== Caenorhabditis elegans Phosphate transporter (pitr-1) ==

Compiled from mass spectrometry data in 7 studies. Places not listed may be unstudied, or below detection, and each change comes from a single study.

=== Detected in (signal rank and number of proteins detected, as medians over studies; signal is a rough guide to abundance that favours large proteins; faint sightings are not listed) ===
* gonad | rank 1700 of 2500 (1 study)
* whole animal | rank 3200 of 5500 (2 studies, 3000 to 3300)
* young adult | rank 3100 of 5400 (1 study)
* whole body | rank 3000 of 4900 (2 studies, 3000 to 3100)

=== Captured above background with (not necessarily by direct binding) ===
* SUTU-7::TurboID pull-down vs rab-3 promoter TurboID control pull-down [streptavidin pull-downs from whole-worm lysates of Caenorhabditis elegans]: 6.6× (n=3)